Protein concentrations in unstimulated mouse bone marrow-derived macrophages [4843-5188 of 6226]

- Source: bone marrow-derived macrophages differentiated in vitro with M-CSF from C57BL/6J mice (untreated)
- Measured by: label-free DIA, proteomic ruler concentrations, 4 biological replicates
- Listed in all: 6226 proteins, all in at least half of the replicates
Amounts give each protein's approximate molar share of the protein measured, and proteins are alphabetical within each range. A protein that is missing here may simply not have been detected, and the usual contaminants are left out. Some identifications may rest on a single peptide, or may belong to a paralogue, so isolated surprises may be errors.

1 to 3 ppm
Gene name	Protein name
2310061I04Rik	RIKEN cDNA 2310061I04 gene
Acy1	Aminoacylase-1
Agpat2	1-acyl-sn-glycerol-3-phosphate acyltransferase beta
Alg9	Alpha-1,2-mannosyltransferase ALG9
Antkmt	Adenine nucleotide translocase lysine N-methyltransferase
Ap5s1	AP-5 complex subunit sigma-1
Aplp2	Amyloid-like protein 2
App	Amyloid-beta precursor protein
Armt1	Damage-control phosphatase ARMT1
As3mt	Arsenite methyltransferase
Atl2	Atlastin-2
Atp11a	Phospholipid-transporting ATPase IH
Atp11c	Phospholipid-transporting ATPase 11C
B3GNT2	N-acetyllactosaminide beta-1,3-N-acetylglucosaminyltransferase 2
Ccdc71l	Coiled-coil domain-containing 71-like
Ccnh	Cyclin-H
Cd86	T-lymphocyte activation antigen CD86
Cdc40	Pre-mRNA-processing factor 17
Cic	Protein capicua homolog
Col6a1	Collagen alpha-1(VI) chain
Copz2	Coatomer subunit zeta-2
Coq4	Ubiquinone biosynthesis protein COQ4 homolog, mitochondrial
Coq5	2-methoxy-6-polyprenyl-1,4-benzoquinol methylase, mitochondrial
Coq7	NADPH-dependent 3-demethoxyubiquinone 3-hydroxylase, mitochondrial
Cpn1	Carboxypeptidase N catalytic chain
Dennd1c	DENN domain-containing protein 1C
Dgat1	Diacylglycerol O-acyltransferase 1
Dhx16	RNA helicase
Dmap1	DNA methyltransferase 1-associated protein 1
Dnttip2	Deoxynucleotidyltransferase terminal-interacting protein 2
Dram2	DNA damage-regulated autophagy modulator protein 2
Eif4e3	Eukaryotic translation initiation factor 4E type 3
Elf1	ETS-related transcription factor Elf-1
Entpd5	Ectonucleoside triphosphate diphosphohydrolase 5
Fam20c	Extracellular serine/threonine protein kinase FAM20C
Fibp	Acidic fibroblast growth factor intracellular-binding protein
Fkbp9	Peptidyl-prolyl cis-trans isomerase FKBP9
Flcn	Folliculin
Fto	Alpha-ketoglutarate-dependent dioxygenase FTO
Galt	Galactose-1-phosphate uridylyltransferase
Ggps1	Geranylgeranyl pyrophosphate synthase
Ghdc	GH3 domain-containing protein
Gm21992	Predicted gene 21992
Gorab	RAB6-interacting golgin
Gpx7	Glutathione peroxidase 7
Grhl2	Grainyhead-like protein 2 homolog
Grk6	G protein-coupled receptor kinase 6
Gtf2e1	General transcription factor IIE subunit 1
Gtf3c4	General transcription factor 3C polypeptide 4
Gxylt1	Glucoside xylosyltransferase 1
Haus8	HAUS augmin-like complex subunit 8
Heatr3	HEAT repeat-containing protein 3
Hemk2	Methyltransferase HEMK2
Hmgcs1	Hydroxymethylglutaryl-CoA synthase, cytoplasmic
Ifnar2	Interferon alpha/beta receptor 2
Ilrun	Protein ILRUN
Imp4	U3 small nucleolar ribonucleoprotein protein IMP4
Ipo11	Importin-11
Iqsec2	IQ motif and SEC7 domain-containing protein 2
Leprot	Leptin receptor gene-related protein
Leprotl1	Leptin receptor overlapping transcript-like 1
Llph	Protein LLP homolog
Maged2	MAGE family member D2
Map3k3	Mitogen-activated protein kinase kinase kinase 3
Mbp	Myelin basic protein
Med23	Mediator of RNA polymerase II transcription subunit 23
Mertk	Tyrosine-protein kinase Mer
Mettl13	eEF1A lysine and N-terminal methyltransferase
Mgmt	Methylated-DNA--protein-cysteine methyltransferase
Mipep	Mitochondrial intermediate peptidase
Mkln1	Muskelin
Mkrn2	E3 ubiquitin-protein ligase makorin-2
Mmab	Corrinoid adenosyltransferase MMAB
Moxd2	DBH-like monooxygenase protein 2
Mta1	Metastasis-associated protein MTA1
Mtmr2	Phosphatidylinositol-3,5-bisphosphate 3-phosphatase MTMR2
Mvk	Mevalonate kinase
N4bp1	NEDD4-binding protein 1
Naa38	N-alpha-acetyltransferase 38, NatC auxiliary subunit
Nfkbie	NF-kappa-B inhibitor epsilon
Nol10	Nucleolar protein 10
Nup210	Nuclear pore membrane glycoprotein 210
Pabpc1l	Polyadenylate-binding protein 1-like
Pank3	Pantothenate kinase 3
Pdcd11	Protein RRP5 homolog
Pdcd2	Programmed cell death protein 2
Pdzd8	PDZ domain-containing protein 8
Pelo	Protein pelota homolog
Phyh	Phytanoyl-CoA dioxygenase, peroxisomal
Pih1d1	PIH1 domain-containing protein 1
Plekha1	Pleckstrin homology domain-containing family A member 1
Polr2k	DNA-directed RNA polymerases I, II, and III subunit RPABC4
Polr2l	DNA-directed RNA polymerases I, II, and III subunit RPABC5
Prg3	Proteoglycan 3
Prim1	DNA primase small subunit
Ptges	Prostaglandin E synthase
Pwp2	Periodic tryptophan protein 2 homolog
Q3TQI7	Splicing factor C9orf78 homolog
Q8C708	Transmembrane protein C16orf54 homolog
Q922M7	Ashwin
Rad50	DNA repair protein RAD50
Rbm6	RNA-binding motif protein 6
Rdh10	Retinol dehydrogenase 10
Rnf135	E3 ubiquitin-protein ligase RNF135
Rnf40	E3 ubiquitin-protein ligase BRE1B
Rpp14	Ribonuclease P protein subunit p14
Rsrc2	Arginine/serine-rich coiled-coil protein 2
Samd4b	Protein Smaug homolog 2
Scn4b	Sodium channel regulatory subunit beta-4
Sdhaf1	Succinate dehydrogenase assembly factor 1, mitochondrial
Sdhaf2	Succinate dehydrogenase assembly factor 2, mitochondrial
Sharpin	Sharpin
Sirpb1c	Signal-regulatory protein beta 1C
Slc16a1	Monocarboxylate transporter 1
Slc36a1	Proton-coupled amino acid transporter 1
Slc38a9	Neutral amino acid transporter 9
Slc41a3	Solute carrier family 41 member 3
Smc4	Structural maintenance of chromosomes protein 4
Smim11	Small integral membrane protein 11
Snx29	Sorting nexin-29
Srek1	Splicing regulatory glutamine/lysine-rich protein 1
St3gal1	CMP-N-acetylneuraminate-beta-galactosamide-alpha-2,3-sialyltransferase 1
Stambpl1	AMSH-like protease
Synrg	Synergin gamma
Tab2	TGF-beta-activated kinase 1 and MAP3K7-binding protein 2
Taf10	Transcription initiation factor TFIID subunit 10
Taok1	Serine/threonine-protein kinase TAO1
Tax1bp1	Tax1-binding protein 1 homolog
Tfb1m	Dimethyladenosine transferase 1, mitochondrial
Tfe3	Transcription factor E3
Tmem147	BOS complex subunit TMEM147
Tox4	TOX high mobility group box family member 4
Tpst2	Protein-tyrosine sulfotransferase 2
Traf1	TNF receptor-associated factor 1
Traf2	TNF receptor-associated factor 2
Tsc1	Hamartin
Tsr2	Pre-rRNA-processing protein TSR2 homolog
Ttc39c	Tetratricopeptide repeat protein 39C
Ttc4	Tetratricopeptide repeat protein 4
Ttc5	Tetratricopeptide repeat protein 5
Tubgcp4	Gamma-tubulin complex component 4
Tusc1	Tumor suppressor candidate gene 1 protein homolog
U2af1l4	Splicing factor U2AF 26 kDa subunit
Uap1	UDP-N-acetylhexosamine pyrophosphorylase
Ubap2	Ubiquitin-associated protein 2
Ube2o	(E3-independent) E2 ubiquitin-conjugating enzyme UBE2O
Upf3b	UPF3 regulator of nonsense transcripts homolog B (yeast)
Upp1	Uridine phosphorylase 1
Usp30	Ubiquitin carboxyl-terminal hydrolase 30
Usp48	Ubiquitin carboxyl-terminal hydrolase 48
Vmn1r54	Vomeronasal type-1 receptor 54
Wapl	Wings apart-like protein homolog
Wasl	Actin nucleation-promoting factor WASL
Wdr36	WD repeat domain 36
Xxylt1	Xyloside xylosyltransferase 1
Xylb	Xylulose kinase
Yju2	Splicing factor YJU2
Zcchc7	Zinc finger CCHC domain-containing protein 7
Zfand5	AN1-type zinc finger protein 5
Zfp638	Zinc finger protein 638
Znf740	Zinc finger protein 740

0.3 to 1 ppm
Gene	Name
A630001G21Rik	RIKEN cDNA A630001G21 gene
Aars2	Alanine--tRNA ligase, mitochondrial
Abca9	ATP-binding cassette sub-family A member 9
Abcc4	ATP-binding cassette sub-family C member 4
Abcg2	Broad substrate specificity ATP-binding cassette transporter ABCG2
Acbd6	Acyl-CoA-binding domain-containing protein 6
Acsf3	Malonate--CoA ligase ACSF3, mitochondrial
Ahctf1	Protein ELYS
Anapc1	Anaphase-promoting complex subunit 1
Arap3	Arf-GAP with Rho-GAP domain, ANK repeat and PH domain-containing protein 3
Arhgap6	Rho GTPase-activating protein 6
Arid3a	AT-rich interactive domain-containing protein 3A
Arl5a	ADP-ribosylation factor-like protein 5A
Ash1l	Histone-lysine N-methyltransferase ASH1L
Atp5mc2/Atp5mc3/Atp5mc1	ATP synthase F(0) complex subunit C2, mitochondrial
Atrx	Transcriptional regulator ATRX
Cadm1	Cell adhesion molecule 1
Cant1	Soluble calcium-activated nucleotidase 1
Capn7	Calpain-7
Carnmt1	Carnosine N-methyltransferase
Castor2	Cytosolic arginine sensor for mTORC1 subunit 2
Ccdc158	Coiled-coil domain-containing protein 158
Ccdc91	Coiled-coil domain-containing protein 91
Cdc42ep4	Cdc42 effector protein 4
Cdkn1a	Cyclin-dependent kinase inhibitor 1
Cfap418	Cilia- and flagella-associated protein 418
Chchd5	Coiled-coil-helix-coiled-coil-helix domain-containing protein 5
Chst12	Carbohydrate sulfotransferase 12
Ciao3	Cytosolic iron-sulfur assembly component 3
Cnot10	CCR4-NOT transcription complex subunit 10
Cnot11	CCR4-NOT transcription complex subunit 11
Coa5	Cytochrome c oxidase assembly factor 5
Cox7c	Cytochrome c oxidase subunit 7C, mitochondrial
Cpt1b	Carnitine O-palmitoyltransferase 1, muscle isoform
Crbn	Protein cereblon
Crtap	Cartilage-associated protein
Cstf2t	Cleavage stimulation factor subunit 2 tau variant
Ctdspl2	CTD small phosphatase-like protein 2
Ctla2b	Protein CTLA-2-beta
Cuedc2	CUE domain-containing protein 2
Ddx54	ATP-dependent RNA helicase DDX54
Dgke	Diacylglycerol kinase epsilon
Dmac2l	ATP synthase subunit s, mitochondrial
Dnajb14	DnaJ homolog subfamily B member 14
Dusp12	Dual specificity protein phosphatase 12
Dusp28	Dual specificity phosphatase 28
Eaf1	ELL-associated factor 1
Ecd	Protein ecdysoneless homolog
Ei24	Etoposide-induced protein 2.4
Ell2	RNA polymerase II elongation factor ELL2
Elp4	Elongator complex protein 4
Ercc1	DNA excision repair protein ERCC-1
Evi2a	Protein EVI2A
Fahd1	Oxaloacetate tautomerase FAHD1, mitochondrial
Fam104a	Family with sequence similarity 104, member A
Fbxw11	F-box/WD repeat-containing protein 11
Fer	Tyrosine-protein kinase Fer
Fkbpl	FK506-binding protein-like
Fryl	FRY-like transcription coactivator
Ftsj3	pre-rRNA 2'-O-ribose RNA methyltransferase FTSJ3
Fuom	Fucose mutarotase
Fyb	FYN-binding protein
Fyco1	FYVE and coiled-coil domain-containing protein 1
Gas2l1	GAS2-like protein 1
Gins4	DNA replication complex GINS protein SLD5
Gm4951	Interferon-gamma-inducible GTPase Ifgga2 protein
Gne	Bifunctional UDP-N-acetylglucosamine 2-epimerase/N-acetylmannosamine kinase
Gpat4	Glycerol-3-phosphate acyltransferase 4
Gpr107	Protein GPR107
Gpr89	Golgi pH regulator
Gtf3c3	General transcription factor IIIC, polypeptide 3
H2-T24	Histocompatibility 2, T region locus 24
Hide1	Protein HIDE1
Hps3	BLOC-2 complex member HPS3
Hps6	BLOC-2 complex member HPS6
Hspa1b	Heat shock 70 kDa protein 1B
Htra1	Serine protease HTRA1
Ints14	Integrator complex subunit 14
Ints9	Integrator complex subunit 9
Ireb2	Iron-responsive element-binding protein 2
Kank2	KN motif and ankyrin repeat domain-containing protein 2
Kcnk6	Potassium channel subfamily K member 6
Kcnn4	Intermediate conductance calcium-activated potassium channel protein 4
Kct2	Keratinocyte-associated transmembrane protein 2
Lars2	Probable leucine--tRNA ligase, mitochondrial
Litaf	Lipopolysaccharide-induced tumor necrosis factor-alpha factor homolog
Lpin2	Phosphatidate phosphatase LPIN2
Lztr1	Leucine-zipper-like transcriptional regulator 1
Mad1l1	Mitotic spindle assembly checkpoint protein MAD1
Mafb	Transcription factor MafB
Man1c1	alpha-1,2-Mannosidase
Map2k6	Dual specificity mitogen-activated protein kinase kinase 6
Map4k3	Mitogen-activated protein kinase kinase kinase kinase 3
Med15	Mediator of RNA polymerase II transcription subunit 15
Med24	Mediator of RNA polymerase II transcription subunit 24
Mef2d	Myocyte-specific enhancer factor 2D
Mettl6	tRNA N(3)-cytidine methyltransferase METTL6
Mgll	Monoglyceride lipase
Mink1	Misshapen-like kinase 1
Mlf2	Myeloid leukemia factor 2
Mlh1	DNA mismatch repair protein Mlh1
Mnat1	CDK-activating kinase assembly factor MAT1
Mob3c	MOB kinase activator 3C
Mrpl27	Large ribosomal subunit protein bL27m
Ncam1	Neural cell adhesion molecule 1
Nde1/Ndel1	Nuclear distribution protein nudE homolog 1
Nedd4l	E3 ubiquitin-protein ligase NEDD4-like
Nfia	Nuclear factor 1
Noc4l	Nucleolar complex protein 4 homolog
Nudt13	NAD(P)H pyrophosphatase NUDT13, mitochondrial
Nup188	Nucleoporin NUP188
Osbpl1a	Oxysterol-binding protein-related protein 1
Pbrm1	Protein polybromo-1
Phax	Phosphorylated adapter RNA export protein
Phf11b	PHD finger protein 11B
Pign	GPI ethanolamine phosphate transferase 1
Plch1	1-phosphatidylinositol 4,5-bisphosphate phosphodiesterase eta-1
Pls1	Plastin-1
Plxdc1	Plexin domain-containing protein 1
Pmvk	Phosphomevalonate kinase
Pola2	DNA polymerase alpha subunit B
Polr1d	DNA-directed RNA polymerases I and III subunit RPAC2
Ppp1r3e	Protein phosphatase 1 regulatory subunit 3E
Prim2	DNA primase large subunit
Prkx	cAMP-dependent protein kinase catalytic subunit PRKX
Psd3	PH and SEC7 domain-containing protein 3
Ptk2	Focal adhesion kinase 1
Ptp4a1	Protein tyrosine phosphatase type IVA 1
Ptpn14	Tyrosine-protein phosphatase non-receptor type 14
Ralgapa2	Ral GTPase-activating protein subunit alpha-2
Relch	RAB11-binding protein RELCH
Rgs1	Regulator of G-protein signaling 1
Rin3	Ras and Rab interactor 3
Rnf115	E3 ubiquitin-protein ligase RNF115
Rnf25	E3 ubiquitin-protein ligase RNF25
Rnf34	E3 ubiquitin-protein ligase RNF34
Rps6kb1	Ribosomal protein S6 kinase beta-1
Rps6kb2	Ribosomal protein S6 kinase beta-2
Rrp15	RRP15-like protein
Rtn4ip1	NAD(P)H oxidoreductase RTN4IP1, mitochondrial
Samsn1	SAM domain-containing protein SAMSN-1
Scrn3	Secernin-3
Selenbp2	Selenium-binding protein 2
Septin10	Septin-10
Serinc1	Serine incorporator 1
Sgf29	SAGA-associated factor 29
Sla	Src-like-adapter
Slc30a5	Proton-coupled zinc antiporter SLC30A5
Slc35d1	Nucleotide sugar transporter SLC35D1
Slc38a10	Solute carrier family 38 member 10
Slc48a1	Heme transporter HRG1
Slc7a5	Large neutral amino acids transporter small subunit 1
Smad1	Mothers against decapentaplegic homolog 1
Strada	STE20-related kinase adapter protein alpha
Sugp1	SURP and G-patch domain-containing protein 1
Suz12	Polycomb protein Suz12
Syf2	Pre-mRNA-splicing factor SYF2
Tcf25	Ribosome quality control complex subunit TCF25
Tgs1	Trimethylguanosine synthase
Tmem175	Endosomal/lysosomal proton channel TMEM175
Tmf1	TATA element modulatory factor
Tmub1	Transmembrane and ubiquitin-like domain-containing protein 1
Tnc	Tenascin
Tnrc6b	Trinucleotide repeat-containing gene 6B protein
Tor2a	Torsin-2A
Trmt1	tRNA (guanine(26)-N(2))-dimethyltransferase
Trmu	Mitochondrial tRNA-specific 2-thiouridylase 1
Trp53rka	Non-specific serine/threonine protein kinase
Ube3c	Ubiquitin-protein ligase E3C
Ucp2	Dicarboxylate carrier UCP2
Uevld	Ubiquitin-conjugating enzyme E2 variant 3
Utp3	Something about silencing protein 10
Utp6	U3 small nucleolar RNA-associated protein 6 homolog
Utrn	Utrophin
Virma	Protein virilizer homolog
Vnn1	Pantetheinase
Vnn3	Vascular non-inflammatory molecule 3
Wdr55	WD repeat-containing protein 55
Wdr75	WD repeat-containing protein 75
Yeats4	YEATS domain-containing protein 4
Ythdc1	YTH domain-containing protein 1
Zc2hc1a	Zinc finger C2HC domain-containing protein 1A
Zdhhc13	Palmitoyltransferase ZDHHC13
Zfp36l1	mRNA decay activator protein ZFP36L1
Znrf1	E3 ubiquitin-protein ligase ZNRF1